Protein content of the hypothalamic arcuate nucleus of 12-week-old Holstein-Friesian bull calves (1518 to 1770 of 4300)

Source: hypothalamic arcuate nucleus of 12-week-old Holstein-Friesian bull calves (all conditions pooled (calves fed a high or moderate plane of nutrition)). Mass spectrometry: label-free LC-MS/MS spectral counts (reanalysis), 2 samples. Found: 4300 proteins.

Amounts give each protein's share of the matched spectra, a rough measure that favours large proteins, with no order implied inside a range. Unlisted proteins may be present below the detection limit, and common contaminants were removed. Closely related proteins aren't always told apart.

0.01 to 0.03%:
symbol	protein id	name
A1BG	Q2KJF1	Alpha-1B-glycoprotein
AASS	A8E657	Alpha-aminoadipic semialdehyde synthase, mitochondrial
ABHD12	Q08DW9	Lysophosphatidylserine lipase ABHD12
ABRAXAS2	A6QLR3	BRISC complex subunit Abraxas 2
ACAA1	Q3ZC41	Acetyl-CoA acyltransferase 1
ACBD7	Q3SZF0	Acyl-CoA-binding domain-containing protein 7
ACTR10	Q3ZBD2	Actin-related protein 10
ADA	P56658	Adenosine deaminase
ADGRL1	O97831	Adhesion G protein-coupled receptor L1
AGPAT3	Q32LK4	1-acylglycerol-3-phosphate O-acyltransferase 3
AGPAT5	A0A3S5ZPU2	1-acylglycerol-3-phosphate O-acyltransferase 5
AIMP1	Q3ZBX5	Aminoacyl tRNA synthetase complex interacting multifunctional protein 1
AK4	Q0VCP1	Adenylate kinase 4, mitochondrial
AKT3	A0AAA9SCB5	non-specific serine/threonine protein kinase
ALAD	Q58DK5	Delta-aminolevulinic acid dehydratase
ALDH1L2	A0AAA9T8F7	formyltetrahydrofolate dehydrogenase
AP3B1	Q32PG1	AP-3 complex subunit beta-1
AP3M1	Q24K11	AP-3 complex subunit mu-1
APEX1	P23196	DNA repair nuclease/redox regulator APEX1
ARF6	A0AAA9TT41	ADP-ribosylation factor 6
ARFIP1	F1MAV2	ADP ribosylation factor interacting protein 1
ASAP1	O97902	Arf-GAP with SH3 domain, ANK repeat and PH domain-containing protein 1
ASL	Q3SZJ0	Argininosuccinate lyase
ASNS	Q1LZA3	Asparagine synthetase [glutamine-hydrolyzing]
ATAD3	A7YWC4	ATPase family AAA domain-containing protein 3
ATOX1	Q3T0E0	Copper transport protein ATOX1
ATP13A1	F1MYA8	Endoplasmic reticulum transmembrane helix translocase
ATP5IF1	P01096	ATPase inhibitor, mitochondrial
ATP8A2	C7EXK4	Phospholipid-transporting ATPase IB
BAG5	Q2TA08	BAG family molecular chaperone regulator 5
BDH2	Q3T046	Dehydrogenase/reductase SDR family member 6
BLVRA	A0AAA9T1Q1	Biliverdin reductase A
BTHRG	Q9BGU1	Histidine-rich glycoprotein
BUB3	Q1JQB2	Mitotic checkpoint protein BUB3
BZW1	A0AAA9TEV8	Basic leucine zipper and W2 domains 1
CAB39	Q29RI6	Calcium-binding protein 39
CADM1	A0AAA9SW30	Cell adhesion molecule 1
CADM2	F1MEW6	Cell adhesion molecule 2
CADM4	F1N646	Cell adhesion molecule 4
CAPN5	F1MQD1	Calpain-5
CARTPT	Q68RJ9	Cocaine- and amphetamine-regulated transcript protein
CAV1	P79132	Caveolin-1
CAVIN3	A4FV37	Caveolae-associated protein 3
CBR4	A4IFA7	3-oxoacyl-[acyl-carrier-protein] reductase
CBX1	G5E6N7	Chromobox 1
CCDC93	A0AAA9RRF6	Coiled-coil domain-containing protein 93
CD2AP	A0A3Q1ME19	CD2 associated protein
CD9	P30932	CD9 antigen
CFH	Q28085	Complement factor H
CHMP4B	Q08E32	CHMP4B protein
CISD2	Q05B71	CDGSH iron-sulfur domain-containing protein 2
CLTA	P04973	Clathrin light chain A
CNPY2	Q1LZ72	Canopy 2 homolog (Zebrafish)
COL6A1	E1BI98	Collagen alpha-1(VI) chain
COL6A3	E1BB91	Collagen alpha-3(VI) chain
COPS6	A6QQ21	COP9 signalosome complex subunit 6
COX5A	P00426	Cytochrome c oxidase subunit 5A, mitochondrial
CPNE1	Q08DB4	Copine-1
CPOX	E1BKY9	Oxygen-dependent coproporphyrinogen-III oxidase, mitochondrial
CSNK2B	P67868	Casein kinase II subunit beta
CSRP2	Q32LE9	Cysteine and glycine-rich protein 2
CUL2	Q08DE9	Cullin-2
CZIB	Q32P66	CXXC motif containing zinc binding protein
DCI	Q2NL38	Enoyl-CoA delta isomerase 1, mitochondrial
DCTN4	E1BBI8	Dynactin subunit 4
DDOST	A6QPY0	Dolichyl-diphosphooligosaccharide--protein glycosyltransferase 48 kDa subunit
DIAPH1	A0A3Q1LUD9	Diaphanous related formin 1
DNAJB1	Q3MI00	DnaJ homolog subfamily B member 1
DNAJC10	F1N151	DnaJ homolog subfamily C member 10
DNAL1	Q2KID4	Dynein axonemal light chain 1
DPYD	Q28007	Dihydropyrimidine dehydrogenase [NADP(+)]
EDC4	E1BJH1	Enhancer of mRNA-decapping protein 4
EIF3I	Q5E966	Eukaryotic translation initiation factor 3 subunit I
EIF4E	Q9N0T5	Eukaryotic translation initiation factor 4E
EIF4H	Q1JPH6	Eukaryotic translation initiation factor 4H
ELMO1	A0ABI0P508	Engulfment and cell motility 1
ELP3	Q2KJ61	Elongator complex protein 3
EMILIN1	E1BLS8	EMILIN-1
EWSR1	A0A3S5ZPJ4	RNA-binding protein EWS
EXOC8	A4IF89	Exocyst complex component 8
F2	P00735	Prothrombin
FAM91A1	A0AAA9TVP9	Family with sequence similarity 91 member A1
FECH	P22600	Ferrochelatase, mitochondrial
FERMT3	Q32LP0	Fermitin family homolog 3
FHL1	A0A3Q1LZP8	Four and a half LIM domains 1
FTL	O46415	Ferritin light chain
FXYD6	Q3MHZ5	FXYD domain-containing ion transport regulator 6
GABARAPL2	P60519	Gamma-aminobutyric acid receptor-associated protein-like 2
GAK	Q2KJH2	Cyclin-G-associated kinase
GALK1	A6H768	Galactokinase
GDAP1	A6QQZ0	Ganglioside-induced differentiation-associated protein 1
GLYR1	A4FUF0	Cytokine-like nuclear factor N-PAC
GMFB	P60984	Glia maturation factor beta
GNAI1	P63097	Guanine nucleotide-binding protein G(i) subunit alpha-1
GNB4	A5PKD6	G protein subunit beta 4
GNS	Q1LZH9	N-acetylglucosamine-6-sulfatase
GOLM1	A0AAA9SKW7	Golgi membrane protein 1
GOLM2	A2VE10	Protein GOLM2
GPM6B	A0A3Q1MJ56	Glycoprotein M6B
GPX3	P37141	Glutathione peroxidase 3
GRPEL1	Q3SZC1	GrpE protein homolog 1, mitochondrial
GSR	E1BKZ1	Glutathione reductase
HACD3	A7YY55	Very-long-chain (3R)-3-hydroxyacyl-CoA dehydratase 3
HIP1R	A0AAA9TRR7	Huntingtin-interacting protein 1-related protein
HSPA13	Q2TBX4	Heat shock 70 kDa protein 13
IMPDH2	Q3SWY3	Inosine-5'-monophosphate dehydrogenase 2
ITPR2	Q8WN96	Inositol 1,4,5-trisphosphate-gated calcium channel ITPR2
KBTBD11	E1BF13	Kelch repeat and BTB domain containing 11
KIF13B	A0A3Q1NM85	Kinesin family member 13B
KIFBP	Q3SYS9	KIF-binding protein
LAMA4	A0A3Q1N9E9	Laminin subunit alpha-4
LAMTOR1	Q3T0D8	Ragulator complex protein LAMTOR1
LAMTOR5	Q3SZ68	Ragulator complex protein LAMTOR5
LARP1	A0AAA9SJ67	La ribonucleoprotein 1, translational regulator
LOC104970173	A0ABI0P4V6	Tropomyosin alpha-3 chain
LOC784070	A7E3C7	LOC784070 protein
MAGI1	A0A3Q1LY14	Membrane-associated guanylate kinase, WW and PDZ domain-containing protein 1
MAN2B1	Q29451	Lysosomal alpha-mannosidase
MAP1LC3B	O41515	Microtubule-associated protein 1 light chain 3 beta
MAP3K5	A0AAA9RXG7	mitogen-activated protein kinase kinase kinase
MARK2	A0AAA9T8T9	Serine/threonine-protein kinase MARK2
MAT2A	A0A3Q1MZ37	S-adenosylmethionine synthase
MIA3	Q0VC16	Transport and Golgi organization protein 1 homolog
MOGS	A0A3Q1M9D9	Mannosyl-oligosaccharide glucosidase
MTCH1	A7YY65	Mitochondrial carrier homolog 1
MTCH2	Q9N285	Mitochondrial carrier homolog 2
MYO1D	Q17R14	Unconventional myosin-Id
NADK2	A0A3Q1LR42	NAD kinase 2, mitochondrial
NAE1	E1B8X4	NEDD8-activating enzyme E1 regulatory subunit
NASP	Q2T9P4	Nuclear autoantigenic sperm protein
NAXE	Q6QRN6	NAD(P)H-hydrate epimerase
NBEA	A0A3Q1MIS5	Neurobeachin
NCLN	A0AAA9TFI9	BOS complex subunit NCLN
NDUFA4	Q01321	Cytochrome c oxidase subunit NDUFA4
NDUFA7	Q05752	NADH dehydrogenase [ubiquinone] 1 alpha subcomplex subunit 7
NDUFA8	P42029	NADH dehydrogenase [ubiquinone] 1 alpha subcomplex subunit 8
NDUFA9	P34943	NADH dehydrogenase [ubiquinone] 1 alpha subcomplex subunit 9, mitochondrial
NDUFAB1	P52505	Acyl carrier protein, mitochondrial
NDUFB10	Q02373	NADH dehydrogenase [ubiquinone] 1 beta subcomplex subunit 10
NDUFS3	P23709	NADH dehydrogenase [ubiquinone] iron-sulfur protein 3, mitochondrial
NDUFS4	Q02375	NADH dehydrogenase [ubiquinone] iron-sulfur protein 4, mitochondrial
NDUFS7	P42026	NADH dehydrogenase [ubiquinone] iron-sulfur protein 7, mitochondrial
NIBAN1	F1N2F1	Niban apoptosis regulator 1
NIT2	Q2T9R6	Omega-amidase NIT2
NPNT	A0AAA9SAW4	Nephronectin
NSUN2	A0AAA9SZ98	tRNA (cytosine(34)-C(5))-methyltransferase
NT5DC3	F1MYW0	5'-nucleotidase domain containing 3
NT5E	Q05927	5'-nucleotidase
NUCKS1	Q29S11	Nuclear ubiquitous casein and cyclin-dependent kinase substrate 1
NUDCD3	Q24K01	NudC domain-containing protein 3
PAFAH1B3	Q29460	Platelet-activating factor acetylhydrolase IB subunit alpha1
PCDH7	A0AAA9SRL1	Protocadherin 7
PCK2	F1MDS3	Phosphoenolpyruvate carboxykinase
PCLO	F1N415	Protein piccolo
PDAP1	A0AAA9TKV8	PDGFA associated protein 1
PDP1	P35816	[Pyruvate dehydrogenase [acetyl-transferring]]-phosphatase 1, mitochondrial
PDPK1	A0AAA9S663	3-phosphoinositide-dependent protein kinase 1
PDXP	Q3ZBF9	Chronophin
PFN2	Q09430	Profilin-2
PGLS	Q2TBQ8	6-phosphogluconolactonase
PHKB	A0ABI0NWX5	Phosphorylase b kinase regulatory subunit
PHYHIP	Q0VD34	Phytanoyl-CoA hydroxylase-interacting protein
PICALM	F1N605	Phosphatidylinositol binding clathrin assembly protein
PLD3	Q2KJJ8	5'-3' exonuclease PLD3
PLPBP	Q3T0G5	Pyridoxal phosphate homeostasis protein
PNPT1	A0AAA9T7E7	Polyribonucleotide nucleotidyltransferase 1, mitochondrial
PRPF19	Q08E38	Pre-mRNA-processing factor 19
PRPF6	Q2KJJ0	Pre-mRNA-processing factor 6
PRRT2	A0AAA9TQS6	PAXIP1 associated glutamate rich protein 1
PSMB2	Q5E9K0	Proteasome subunit beta type-2
PSMB3	P33672	Proteasome subunit beta type-3
PSMB5	Q32KL2	Proteasome subunit beta type-5
PSMD5	Q0P5A6	26S proteasome non-ATPase regulatory subunit 5
PSPC1	Q1LZD9	Paraspeckle component 1
PTGIS	Q29626	Prostacyclin synthase
PTPRA	E1BPA0	protein-tyrosine-phosphatase
PTPRG	G3MXS7	Receptor-type tyrosine-protein phosphatase gamma
PURA	A0ABI0P7B4	Purine rich element binding protein A
RAB12	A0AAA9S5W8	Ras-related protein Rab-12
RAB23	A0AAA9SLN0	RAB23, member RAS onco family
RANBP1	Q3T0M7	Ran-specific GTPase-activating protein
RANBP2	P48820	E3 SUMO-protein ligase RanBP2
RAP1GAP	A0A3Q1MTG9	RAP1 GTPase activating protein
RASA1	P09851	Ras GTPase-activating protein 1
RBBP7	Q3SWX8	Histone-binding protein RBBP7
RCC2	A6QL85	Protein RCC2
REPS1	F6Q4T4	RALBP1 associated Eps domain containing 1
RGS10	Q2KHW7	Regulator of G-protein signaling 10
RPAP3	A0AAA9SL80	RNA polymerase II-associated protein 3
RPH3A	Q06846	Rabphilin-3A
RPL23A	Q24JY1	Large ribosomal subunit protein uL23
RPL30	Q3T0D5	Large ribosomal subunit protein eL30
RPL9	Q3SYR7	Large ribosomal subunit protein uL6
RPS17	A5PK63	Small ribosomal subunit protein eS17
RPS21	Q32PB8	Small ribosomal subunit protein eS21
RPS28	Q56JX6	Small ribosomal subunit protein eS28
RRAS	Q2TBH2	RAS related
S100A16	Q0VCM0	Protein S100-A16
SART1	F1MZ21	Spliceosome associated factor 1, recruiter of U4/U6.U5 tri-snRNP
SBF1	A0A3Q1M4Y7	SET binding factor 1
SCYL1	A6QLH6	N-terminal kinase-like protein
SEPHS1	Q0VC82	Selenide, water dikinase 1
SF3A3	Q3SWY7	Splicing factor 3a subunit 3
SGIP1	A0AAA9TPM3	SH3-containing GRB2-like protein 3-interacting protein 1
SH3GL1	Q2KJA1	Endophilin-A2
SH3KBP1	A0A3Q1MUZ8	SH3 domain-containing kinase-binding protein 1
SIRT5	Q3ZBQ0	NAD-dependent protein deacylase sirtuin-5, mitochondrial
SLC25A13	F1MX88	Solute carrier family 25 member 13
SLC6A11	E1BPI1	Transporter
SLC8A2	E1B7D0	Sodium/calcium exchanger 1
SMCHD1	A0AAA9RTW0	Structural maintenance of chromosomes flexible hinge domain-containing protein 1
SNCB	P33567	Beta-synuclein
SOD3	A0AAA9TFG3	Superoxide dismutase
SON	F1MYN8	Protein SON
SPRYD4	A0AAA9TJJ2	SPRY domain-containing protein 4
SPTBN4	E1BLT3	Spectrin beta chain
SRPRA	Q3MHE8	Signal recognition particle receptor subunit alpha
SRPRB	F1MLG1	Signal recognition particle receptor subunit beta
SRRM2	A0A3Q1M0D6	Serine/arginine repetitive matrix 2
SSR4	Q2TBX5	Translocon-associated protein subunit delta
SSRP1	A0A3Q1MNI4	FACT complex subunit SSRP1
STAT3	P61635	Signal transducer and activator of transcription 3
STK24	A0AAA9SDZ0	Serine/threonine-protein kinase 24
STT3A	Q2KJI2	Dolichyl-diphosphooligosaccharide--protein glycosyltransferase subunit STT3A
STX12	A7MAZ2	Syntaxin-12
STX7	Q3ZBT5	Syntaxin-7
STXBP5	E1BNK4	Syntaxin-binding protein 5
SULT1A1	P50227	Sulfotransferase 1A1
SUOX	Q3MHX0	Sulfite oxidase, mitochondrial
SUPV3L1	A0AAF6DLT1	ATP-dependent RNA helicase SUPV3L1, mitochondrial
SYNRG	F1MI41	Synergin gamma
TACC1	A0A3Q1LSQ0	Transforming acidic coiled-coil containing protein 1
TDRKH	A0AAA9SM86	Tudor and KH domain-containing protein
TGFBI	P55906	Transforming growth factor-beta-induced protein ig-h3
TH	P17289	Tyrosine 3-monooxygenase
THEM6	A6H707	Protein THEM6
TMEM65	Q0VCH8	Transmembrane protein 65
TMOD3	A0AAA9RRS3	Tropomodulin 3
TOLLIP	Q2LGB5	Toll-interacting protein
TPD52L1	A0A3Q1LYV4	TPD52 like 1
TTC1	Q3ZBR5	Tetratricopeptide repeat protein 1
TWF2	A0AAA9RYK0	Twinfilin actin binding protein 2
UCHL5	Q9XSJ0	Ubiquitin carboxyl-terminal hydrolase isozyme L5
VAPA	Q0VCY1	Vesicle-associated membrane protein-associated protein A
VBP1	Q2TBX2	Prefoldin subunit 3
VCPIP1	E1BCH9	Deubiquitinating protein VCPIP1
VPS33B	Q2HJ18	Vacuolar protein sorting-associated protein 33B
VTA1	Q32L63	Vacuolar protein sorting-associated protein VTA1 homolog
WDR48	Q32PG3	WD repeat-containing protein 48
XDH	P80457	Xanthine dehydrogenase/oxidase
YBX1	P67808	Y-box-binding protein 1
YKT6	Q3T000	Synaptobrevin homolog YKT6
ZNFX1	E1BN24	NFX1-type zinc finger-containing protein 1